== Glycerol-3-phosphate dehydrogenase (RHTO_02273), Rhodotorula toruloides ==

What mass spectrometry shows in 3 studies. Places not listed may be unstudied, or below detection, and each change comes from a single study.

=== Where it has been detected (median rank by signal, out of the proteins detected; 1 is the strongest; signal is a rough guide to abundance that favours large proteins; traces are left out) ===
• cultured cells; no. 290 of 2800 (3 studies, 270 to 960)

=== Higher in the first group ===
• Rhodotorula toruloides cells grown on xylose in batch bioreactors; 120 h stationary phase vs 48 h exponential phase: 1.8x (n=3)
• Rhodotorula toruloides cells grown on xylose in batch bioreactors; 168 h late stationary phase vs 48 h exponential phase: 1.8x (n=3)